## Chmp5, Charged multivesicular body protein 5 in Mus musculus [Q9D7S9]

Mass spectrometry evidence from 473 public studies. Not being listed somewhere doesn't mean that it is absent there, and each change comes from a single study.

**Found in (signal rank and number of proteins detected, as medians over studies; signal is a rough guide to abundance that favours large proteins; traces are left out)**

* granulosa cells — rank 290 of 3200 (1 study)
* oocytes — rank 560 of 3700 (3 studies, 480 to 960)
* cultured microglia — rank 800 of 7000 (1 study)
* mast cells — rank 900 of 6600 (1 study)
* pluripotent stem cells — rank 960 of 7000 (1 study)
* CGR8 cells — rank 900 of 6000 (1 study)
* visceral adipose tissue — rank 960 of 6300 (2 studies, 740 to 1200)
* intestine — rank 1100 of 7600 (3 studies, 1000 to 1400)
* Renca cells — rank 390 of 920 (1 study)
* gonadal white adipocytes — rank 1200 of 7600 (1 study)
* renal proximal tubule cells — rank 620 of 2000 (1 study)
* γδT17 cells — rank 1100 of 6100 (1 study)
* splenic red pulp macrophages — rank 1200 of 6400 (1 study)
* embryonic cerebral cortex — rank 1100 of 6200 (2 studies, 1100 to 1200)
* peritoneal macrophages — rank 1200 of 6800 (1 study)
* pancreatic beta cells — rank 760 of 2700 (2 studies, 520 to 1000)
* subcutaneous adipose tissue — rank 1200 of 6200 (2 studies, 1200 to 1300)
* pancreatic islets — rank 1300 of 5700 (6 studies, 1000 to 2700)
* liver-recruited macrophages — rank 1200 of 4600 (1 study)
* bone marrow-derived macrophages (Mus musculus with Mycobacterium avium) — rank 810 of 2100 (1 study)
* calvarial osteoblasts — rank 1200 of 4800 (1 study)
* GT1-7 cells — rank 1100 of 3700 (1 study)
* hippocampal neurons — rank 1600 of 8000 (1 study)
* subcutaneous white adipose tissue — rank 1500 of 6900 (2 studies, 660 to 2300)
* hepatoma cells — rank 1700 of 8600 (1 study)
* C2C12 myoblasts — rank 780 of 1700 (1 study)
* bEnd.3 cells — rank 1400 of 5300 (2 studies, 1000 to 1800)
* peripheral nerve — rank 1000 of 2900 (1 study)
* immortalized bone marrow-derived macrophages — rank 1200 of 3900 (4 studies, 700 to 1800)
* Hepa 1-6 cells — rank 1500 of 6100 (2 studies, 860 to 2200)
* mammary tumor cells — rank 1000 of 2700 (1 study)
* full-grown oocytes — rank 930 of 2200 (1 study)
* macrophages — rank 1500 of 5500 (2 studies, 1100 to 1900)
* primary myoblasts — rank 1600 of 6000 (1 study)
* hematopoietic progenitor cells — rank 1700 of 6600 (1 study)
* 1-cell embryo — rank 1000 of 2500 (1 study)
* kidney abscess (Mus musculus with Staphylococcus aureus) — rank 940 of 2100 (1 study)
* Hoxb8-derived macrophages — rank 1500 of 5100 (2 studies, 1300 to 1700)
* Paneth cells (Mus musculus with Salmonella enterica) — rank 1400 of 4600 (1 study)
* bone marrow-derived macrophages — rank 1600 of 5600 (10 studies, middle half 1100 to 1900)
* lung — rank 1600 of 5700 (15 studies, middle half 1400 to 2300)
* ovary — rank 1900 of 7900 (1 study)
* Paneth cells — rank 1400 of 4600 (1 study)
* epididymal white adipose tissue — rank 1600 of 5500 (4 studies, 900 to 3900)
* sublingual gland — rank 1400 of 3900 (1 study)
* retina — rank 1500 of 4500 (7 studies, 600 to 3300)
* brain endothelial cells — rank 1600 of 5500 (3 studies, 1000 to 3200)
* abscess interface (Mus musculus with Staphylococcus aureus) — rank 1000 of 2200 (1 study)
* pancreatic cancer cells — rank 1900 of 7100 (1 study)
* glomerulus — rank 1600 of 5300 (2 studies, 740 to 2500)
* neocortex — rank 1600 of 5100 (1 study)
* BMA3.1A7 cells — rank 1700 of 5500 (1 study)
* sciatic nerve — rank 1800 of 6400 (5 studies, 1200 to 3500)
* MII oocytes — rank 1600 of 5200 (3 studies, 1200 to 2200)
* Th2 cells — rank 2000 of 7200 (1 study)
* cancer-associated fibroblasts — rank 1700 of 5500 (1 study)
* distal colon — rank 1800 of 6000 (1 study)
* 2-cell embryo — rank 1100 of 2200 (1 study)
* ileum — rank 1900 of 6100 (1 study)
* spinal cord — rank 1400 of 3400 (4 studies, 1000 to 1900)
* retinal progenitor cells — rank 1600 of 4700 (1 study)
* cardiac endothelial cells — rank 1100 of 2100 (1 study)
* proximal colon — rank 1900 of 5900 (1 study)
* 3T3-L1 adipocytes — rank 1300 of 3000 (1 study)
* olfactory bulb — rank 1800 of 5200 (2 studies, 1000 to 2500)
* cultured hippocampal neurons — rank 1600 of 4400 (1 study)
* bone marrow-derived dendritic cells — rank 1400 of 3200 (1 study)
* skin fibroblasts — rank 1800 of 5400 (1 study)
* BV-2 cells — rank 1600 of 4300 (4 studies, 1200 to 3800)
* mammary xenograft tumor (Homo sapiens with Mus musculus) — rank 2300 of 8100 (1 study)
* cerebral cortex — rank 2000 of 6500 (10 studies, middle half 1800 to 2700)
* late 1-cell embryo — rank 1800 of 5200 (2 studies, 1600 to 2000)
* submandibular gland — rank 1600 of 3900 (1 study)
* kidney cortex — rank 1100 of 1800 (1 study)
* prostate — rank 1400 of 3100 (2 studies, 1300 to 1500)
* NSC-34 cells — rank 2000 of 6300 (1 study)
* late 2-cell embryo — rank 1900 of 5200 (2 studies, 1700 to 2000)
* natural killer cells — rank 1700 of 4600 (2 studies, 1200 to 2300)
* intestinal crypts — rank 1700 of 4100 (1 study)
* cerebellum — rank 2000 of 5700 (8 studies, middle half 1600 to 2300)
* stomach — rank 2300 of 8000 (2 studies, 1700 to 3000)
* lens — rank 1500 of 3100 (2 studies, 1300 to 1600)
* neural stem cells — rank 2200 of 6500 (2 studies)
* cortical astrocytes — rank 2200 of 6500 (1 study)
* RAW264.7 cells — rank 1700 of 3800 (4 studies, 1100 to 2300)
* bone marrow neutrophils — rank 1700 of 3700 (2 studies, 1600 to 1700)
* brainstem — rank 1900 of 5000 (2 studies, 1500 to 2300)
* germinal vesicle oocytes — rank 1100 of 1600 (1 study)
* thalamus — rank 2600 of 8800 (1 study)
* prefrontal cortex — rank 2200 of 6200 (3 studies, 2100 to 2500)
* back skin dermis — rank 1200 of 1900 (1 study)
* spermatocytes — rank 2300 of 7000 (1 study)
* Hoxb8-derived neutrophils — rank 1700 of 3900 (1 study)
* somites — rank 2400 of 7500 (1 study)
* hypothalamus — rank 2400 of 7100 (3 studies, 1700 to 2700)
* circle of Willis — rank 1800 of 4000 (1 study)
* Hoxb8 progenitor cells — rank 2000 of 4800 (1 study)
* heart — rank 1900 of 4300 (12 studies, middle half 1600 to 2700)
* dorsal root ganglion — rank 2700 of 8800 (2 studies, 2500 to 2800)
* IMG microglial cells — rank 2500 of 7800 (2 studies, 740 to 4300)
* 4-cell embryo — rank 1700 of 3600 (2 studies, 1200 to 2200)
* cortical neurons — rank 2100 of 5500 (5 studies, 1500 to 2800)
* spleen — rank 2500 of 7500 (5 studies, 1300 to 2800)
* dentate gyrus — rank 2000 of 4700 (1 study)
* frontal cortex — rank 2100 of 5400 (2 studies, 1400 to 2800)
* ML-1 cells — rank 2400 of 7000 (1 study)
* tendon — rank 1700 of 3600 (1 study)
* Th17 cells — rank 2000 of 4600 (2 studies, 1800 to 2200)
* kidney — rank 2400 of 6600 (12 studies, middle half 2000 to 2600)
* embryonic stem cells — rank 2100 of 5300 (19 studies, middle half 1900 to 2700)
* muscle — rank 1700 of 3500 (2 studies, 1600 to 1800)
* brown adipose tissue — rank 2100 of 5300 (6 studies, 1800 to 3900)
* brain — rank 2200 of 5700 (28 studies, middle half 1700 to 3000)
* embryonic fibroblasts — rank 2400 of 6400 (22 studies, middle half 1900 to 2700)
* hippocampus — rank 2100 of 4800 (27 studies, middle half 1600 to 2700)
* intestinal epithelial cells — rank 2500 of 7300 (1 study)
* cortical cultures — rank 1500 of 2700 (2 studies, 530 to 2600)
* fibroblasts — rank 2400 of 6400 (2 studies, 2200 to 2500)
* spinal cord stem cell cultures — rank 2100 of 4900 (1 study)
* RAW264.7 cells (Mus musculus with Streptococcus suis) — rank 1600 of 2800 (1 study)
* ear dermis — rank 1300 of 2000 (1 study)
* 8-cell embryo — rank 1900 of 3900 (2 studies, 1200 to 2600)
* neural retina — rank 2400 of 6200 (2 studies, 2000 to 2900)
* muscle stem cells — rank 2300 of 5800 (2 studies, 1700 to 3000)
* CD8+ T cells — rank 2500 of 6700 (12 studies, middle half 2200 to 3300)
* cortex — rank 2300 of 5400 (2 studies, 1600 to 2900)
* small intestine epithelium — rank 2100 of 4900 (1 study)
* thoracic aorta — rank 2700 of 7900 (1 study)
* blood myeloid cells — rank 2400 of 6000 (1 study)
* anterior presomitic mesoderm — rank 2700 of 7500 (1 study)
* spinal cord macrophages — rank 2800 of 8400 (1 study)
* lung fibroblasts — rank 2600 of 7100 (1 study)
* Pfa1 cells — rank 2000 of 4100 (1 study)
* NCU10K cells — rank 1900 of 3600 (1 study)
* soleus muscle — rank 2200 of 4700 (2 studies, 1400 to 2900)
* left ventricle — rank 2200 of 5100 (2 studies, 2100 to 2400)
* preMegE bone marrow progenitors — rank 2000 of 4200 (1 study)
* skin — rank 2300 of 5400 (2 studies, 1700 to 3000)
* corpus callosum — rank 2300 of 5100 (2 studies, 1300 to 3300)
* MEF cells — rank 2300 of 5100 (1 study)
* osteoclasts — rank 1900 of 3400 (1 study)
* T cells — rank 2500 of 6100 (3 studies, 1700 to 3400)
* NIH-3T3 cells — rank 2200 of 4900 (7 studies, 1700 to 2900)
* striatum — rank 2500 of 6100 (6 studies, 2100 to 4400)
* cortical neurons (Mus musculus with West Nile virus) — rank 2300 of 4800 (1 study)
* spinal cord neural stem cells — rank 2400 of 5400 (1 study)
* posterior presomitic mesoderm — rank 2800 of 7400 (1 study)
* N9 microglia — rank 2600 of 6300 (1 study)
* nucleus accumbens — rank 2400 of 5400 (1 study)
* cytotoxic T cells — rank 2700 of 6600 (5 studies, 2300 to 3300)
* astrocytes — rank 2800 of 6800 (2 studies, 1500 to 4100)
* colon epithelium (Mus musculus with Citrobacter rodentium) — rank 2700 of 6300 (1 study)
* microglia — rank 2800 of 6700 (6 studies, 1100 to 4300)
* MutuDC cells — rank 2800 of 6400 (1 study)
* pancreas — rank 3000 of 7400 (2 studies, 1900 to 4000)
* forepaw — rank 2000 of 3500 (1 study)
* testis — rank 2800 of 6600 (6 studies, 1800 to 4500)
* cortico-hippocampal neurons — rank 2200 of 3800 (1 study)
* CLU177 cells — rank 2200 of 4100 (1 study)
* Neuro-2a cells — rank 2900 of 6900 (3 studies, 2200 to 3600)
* synovial fluid cells — rank 2000 of 3100 (1 study)
* gastrocnemius muscle — rank 2400 of 4700 (2 studies, 2300 to 2600)
* CD4+ T cells — rank 3000 of 7100 (6 studies, 1700 to 4300)
* small cell lung cancer cells — rank 2700 of 5700 (1 study)
* heart left ventricle — rank 2300 of 4200 (1 study)
* preCFU-E bone marrow progenitors — rank 2400 of 4400 (1 study)
* round spermatids — rank 2800 of 6100 (2 studies, 2700 to 2900)
* liver — rank 2600 of 5300 (46 studies, middle half 2100 to 3100)
* bone marrow monocytes — rank 2300 of 4100 (1 study)
* spermatogonia — rank 3100 of 7300 (1 study)
* intestinal organoids — rank 2500 of 4600 (3 studies, 1800 to 3000)
* C2C12 myotubes — rank 2300 of 3800 (3 studies, 1200 to 4300)
* liver endothelial cells — rank 2400 of 4100 (1 study)
* cortical cultures (Mus musculus with Human alphaherpesvirus 1) — rank 2400 of 4100 (1 study)
* AML12 cells — rank 2400 of 4100 (3 studies, 1500 to 3800)
* mIMCD-3 cells — rank 2600 of 4700 (1 study)
* paw skin — rank 3100 of 6900 (2 studies, 2500 to 3700)
* colon — rank 3400 of 8200 (4 studies, 1000 to 4000)
* pancreatic cancer organoids — rank 2700 of 5100 (1 study)
* cecum — rank 2500 of 4200 (1 study)
* skeletal muscle — rank 2400 of 3800 (8 studies, middle half 2100 to 2500)
* primary hepatocytes — rank 2700 of 4900 (2 studies, 2000 to 3400)
* induced regulatory T cells — rank 2400 of 3800 (1 study)
* ventral tegmental area — rank 2200 of 3200 (1 study)
* Ba/F3 cells — rank 2600 of 4300 (2 studies, 1600 to 3500)
* E0771 cells — rank 3000 of 6000 (1 study)
* embryo — rank 2900 of 5400 (2 studies, 2300 to 3600)
* kidney glomerulus — rank 3700 of 8800 (1 study)
* LM3 cells — rank 3100 of 5800 (1 study)
* pericytes — rank 2900 of 5000 (1 study)
* blastocyst — rank 2900 of 5100 (2 studies, 2200 to 3700)
* left atrium — rank 3100 of 5500 (1 study)
* LLC cells — rank 3100 of 5500 (1 study)
* gastruloids — rank 3000 of 5000 (1 study)
* adipose tissue — rank 3400 of 6500 (1 study)
* primary neurons — rank 4000 of 9200 (1 study)
* kidney medullary cells — rank 2700 of 4200 (1 study)
* diaphragm — rank 3300 of 6100 (1 study)
* B cells — rank 3300 of 6000 (3 studies, 2000 to 4600)
* pancreatic epithelial cells — rank 3100 of 5400 (1 study)
* right ventricle — rank 3100 of 5100 (1 study)
* lung neutrophils — rank 2700 of 3800 (1 study)
* iKras PDAC cells — rank 3100 of 5100 (1 study)
* lymph node T cells — rank 3700 of 7000 (1 study)
* lung tumor — rank 3100 of 5000 (2 studies, 2400 to 3900)
* small intestine — rank 3700 of 6900 (1 study)
* colon epithelial cells — rank 3400 of 5800 (4 studies, 1800 to 4200)
* hepatocytes — rank 3700 of 6600 (3 studies, 930 to 4200)
* blood progenitor cells — rank 4100 of 8300 (1 study)
* cortical GFP-negative cells — rank 3100 of 4700 (1 study)
* jejunum — rank 4000 of 7600 (2 studies, 3500 to 4400)
* right atrium — rank 3400 of 5500 (1 study)
* cardiac outflow tract — rank 3600 of 6200 (1 study)
* embryo head — rank 4000 of 7400 (1 study)
* B16 cells — rank 3600 of 5600 (1 study)
* B16-F10 cells — rank 4100 of 7400 (1 study)
* liver sinusoidal endothelial cells — rank 3900 of 6500 (1 study)
* J774A.1 cells — rank 3700 of 5900 (1 study)
* forebrain — rank 4200 of 7600 (1 study)
* thymus — rank 4400 of 7900 (2 studies, 4100 to 4700)
* head — rank 3800 of 5800 (1 study)
* MH22a cells — rank 4200 of 6300 (1 study)

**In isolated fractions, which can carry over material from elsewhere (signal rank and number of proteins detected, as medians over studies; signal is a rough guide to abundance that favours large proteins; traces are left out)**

* bone marrow-derived dendritic cells, phagosomes — rank 290 of 2300 (1 study)
* iKras PDAC cells, OOPS organic phase — rank 400 of 2600 (1 study)
* dermal microvascular endothelial cells, extracellular vesicles — rank 550 of 3300 (1 study)
* bone marrow-derived macrophages, phagosomes — rank 460 of 2100 (1 study)
* B16-F1R2 cells, extracellular vesicles — rank 400 of 1500 (1 study)
* B16-F10 cells, extracellular vesicles — rank 430 of 1500 (1 study)
* cortical neuron neurites, neurites — rank 830 of 4500 (1 study)
* embryonic stem cells, chromatin — rank 1000 of 5400 (2 studies, 520 to 1600)
* liver, extracellular matrix — rank 810 of 2800 (1 study)
* MH-S cells, extracellular vesicles — rank 1200 of 4300 (1 study)
* hippocampus, synaptosomes — rank 1400 of 5000 (1 study)
* cerebral cortex, synaptoneurosomes — rank 1900 of 8600 (1 study)

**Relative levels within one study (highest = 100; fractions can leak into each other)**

* late 2-cell embryo 100, late 1-cell embryo 99, 4-cell embryo 91, MII oocytes 87, down to blastocyst 42
* cultured microglia 100, microglia 60, BV-2 cells 49
* brain 100, kidney 57, liver 40
* fractions of neural stem cells: cytosol 100, whole 100, nucleus 36
* fractions of 4T1 cells: small extracellular vesicles 100, motile vesicles 23, blebbisomes 16, large extracellular vesicles 15, down to 2800 g pellet 7

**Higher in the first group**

* subcellular fractions of mouse Ba/F3 cells expressing FLT3-ITD in the juxtamembrane domain | midostaurin (100 nM, 24 h) vs untreated | 1.7-fold (n=3)
* heart tissue of mice | heterozygous Chchd10 mutant knock-in vs wild type | 1.3-fold (n=4)
* neutrophils differentiated from mouse Hoxb8 cells for 4 days vs mouse Hoxb8 cell-derived progenitors, before differentiation | day 4 neutrophils vs day 0 progenitors, control cells | 1.9-fold (n=3)
* mini-gut organoids grown from mouse Lgr5+ intestinal stem cells in Matrigel | differentiated enterocyte-like state (Wnt inhibition with IWP-2) vs crypt-like state (Wnt stimulation with CHIR99021) | 1.6-fold (n=3)
* mini-gut organoids grown in Matrigel from mouse Lgr5+ intestinal stem cells | differentiated (Wnt inhibition, IWP-2) vs crypt-like (Wnt stimulation, CHIR99021) | 1.5-fold (n=3)
* cytoplasmic fraction of livers from 3-month-old C57BL/6 mice | hepatocyte-specific Atg7 knockout vs control | 2.3-fold
* cytoplasmic fraction of livers from 3-month-old C57BL/6 mice | hepatocyte Atg7 knockout with p62 S351A vs control | 2-fold
* cultured primary mouse mast cells | IgE and IL-4 vs untreated | 1.6-fold (n=4)
* oocytes isolated from mouse ovaries | postnatal day 15 vs day 10 | 1.8-fold (n=6)
* phagosomes isolated from RAW264.7 mouse macrophages | IFN-γ activation vs resting | 2.7-fold (n=3)

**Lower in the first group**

* primary B cells from mouse lymph nodes | activated vs naive | 2.4-fold (n=3)
* B cells purified from lymph nodes of adult C57BL/6 mice | anti-CD40 + IL-4 (40 h) vs naive | 2-fold (n=3)
* B cells purified from lymph nodes of adult C57BL/6 mice | anti-IgM + IL-4 (40 h) vs naive | 1.6-fold (n=3)
* blastocysts from C57BL/6J female x PWK/PhJ male mice, cultured in vitro from 8-cell embryos vs full-grown oocytes of C57BL/6J female mice | blastocyst vs full-grown oocyte | 1.6-fold (n=2)
* primary CD4+ T cells from mice transduced with an empty vector | CD3/CD28 activation for 24 h vs non-stimulated, empty vector | 1.8-fold (n=4)
* mouse embryonic fibroblasts and early iPSC colonies during reprogramming with Yamanaka factors | CYLD-deficient vs wild-type, day 3 of reprogramming | 2.2-fold (n=3)
* mouse embryonic fibroblasts and early iPSC colonies during reprogramming with Yamanaka factors | CYLD-deficient vs wild-type, day 4 of reprogramming | 1.9-fold (n=3)
* mouse embryonic stem cells (E14TG2a) differentiated towards epiblast-like cells | 48 h of epiblast-like cell induction vs untreated | 1.9-fold (n=4)
* mouse embryonic stem cells (E14TG2a) differentiated towards epiblast-like cells | 72 h of epiblast-like cell induction vs untreated | 1.8-fold (n=4)
* cytoplasmic fraction of livers from 3-month-old C57BL/6 mice | p62 T352A knock-in vs p62 wild type, both with hepatocyte Atg7 knockout | 1.7-fold
* mouse embryonic fibroblast (MEF) cells | osmotic stress (sucrose 450 mosm/L, 24 h) vs control medium, both mock transfected | 1.5-fold (n=5)
* mouse embryonic fibroblast (MEF) cells | osmotic stress (sucrose 450 mosm/L, 24 h) vs control medium, both Bpgm knockdown | 1.8-fold (n=5)
* mouse NIH-3T3 fibroblasts | valinomycin with oleic acid vs valinomycin alone | quantified only in Valinomycin (n=3)
* cultured NG2-positive pericytes from mouse skin | siRNA knockdown vs negative control siRNA | 1.5-fold (n=3)
* primary hepatocytes isolated from liver of adult male C57BL/6NTac mice and 2D-cultured vs liver of adult male C57BL/6NTac mice | 24 h 2D culture of primary hepatocytes vs whole liver | 6-fold (n=8)
* retina of mice | Ddx41 KI/KI knock-in vs wild type | 1.5-fold (n=3)

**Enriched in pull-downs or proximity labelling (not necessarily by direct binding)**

* streptavidin pull-downs of biotinylated proteins from cortex of adult mice with astrocyte-specific AAV expression | astrocyte TurboID pull-down vs tdTomato control pull-down, both LPS-injected | quantified only in TurboID LPS (n=3)
* immunoprecipitates from E11.5 mouse embryos | IFT140 pull-down vs GFP control pull-down, in wild-type embryos | 240-fold (n=6)
* immunoprecipitates from E11.5 mouse embryos | IFT140 pull-down vs GFP control pull-down, in Wdr35 knockout embryos | 140-fold (n=6)
* primary hippocampal neurons from wild-type neonatal mice cultured to DIV12, biotinylated by antibody-guided proximity labeling | anti-IgLON5 antibody-induced IgLON5 cluster proximity labeling vs control IgG labeling | 2.6-fold (n=4)
* anti-CHD1 pull-downs of crosslinked chromatin from mouse prostate adenocarcinoma epithelial cells vs anti-IgG pull-downs of crosslinked chromatin from mouse prostate adenocarcinoma epithelial cells | CHD1 antibody pull-down vs IgG control pull-down | quantified only in CHD1 RIME (n=2)
* streptavidin pull-downs of APEX2-biotinylated proteins from the substantia nigra pars compacta of adult mice with Anxa1-Cre-targeted dopamine neurons | Anxa1-Cre APEX2 pull-down vs Cre-negative control, Lrrk2 G2019S vehicle | quantified only in G2019S vehicle (n=3)

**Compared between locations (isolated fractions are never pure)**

* extracellular vesicles from mouse 4T1 breast cancer cells | MoVes vs small EVs | 3.7-fold lower (n=3)
* Mus musculus | GFP-positive interneurons vs GFP-negative cells, both sham | 2.2-fold higher (n=6)
* Mus musculus | kidney vs brain | 1.8-fold lower (n=2)
* Mus musculus | liver vs brain | 2.5-fold lower (n=2)
* mouse neural stem cells | nucleus vs whole cell input | 2.7-fold lower (n=4)
* mouse neural stem cells | nucleus vs cytosol | 2.6-fold lower (n=4)

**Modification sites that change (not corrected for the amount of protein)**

* S98 phosphorylation (Q9D7S9): 3T3-L1 adipocytes differentiated in culture from fibroblasts | insulin stimulation vs no insulin, both untreated | 5.7-fold higher (n=4)